Rmp24 (UPF0711 protein C18orf21 homolog), Mus musculus

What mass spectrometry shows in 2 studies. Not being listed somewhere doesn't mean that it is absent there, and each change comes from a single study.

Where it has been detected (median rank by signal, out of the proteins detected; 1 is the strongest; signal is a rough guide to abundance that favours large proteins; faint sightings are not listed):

  embryonic fibroblasts [#5200 of 9000 (1 study)]
  microglia [#5000 of 7400 (1 study)]
  spinal cord macrophages [#5300 of 8400 (1 study)]